## Drosophila melanogaster Histone-lysine N-methyltransferase eggless (egg) [Q32KD2]

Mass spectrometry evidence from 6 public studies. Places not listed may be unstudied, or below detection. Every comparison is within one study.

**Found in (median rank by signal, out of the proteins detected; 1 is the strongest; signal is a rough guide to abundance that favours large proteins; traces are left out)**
* preblastoderm embryo extract — rank 1100 of 2500 (1 study)
* S2R+ cells — rank 2000 of 4200 (1 study)
* prepupa — rank 2900 of 6900 (1 study)
* testis — rank 3400 of 5700 (1 study)

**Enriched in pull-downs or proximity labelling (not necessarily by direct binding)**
* anti-FLAG pull-downs from nuclear extracts of Drosophila melanogaster early embryos | FLAG-HA-dSetDB1 pull-down vs control pull-down | quantified only in dSetDB1 wild-type (n=3)
* anti-FLAG pull-downs from nuclear extracts of Drosophila melanogaster early embryos | catalytic-dead FLAG-HA-dSetDB1 pull-down vs control pull-down | quantified only in dSetDB1 catalytic dead (n=3)
* streptavidin pull-downs from testes lysates of Drosophila expressing GFP nanobody-TurboID | Cmb:GFP with GFP nanobody-TurboID vs flies without Cmb:GFP | 2.5x (n=3)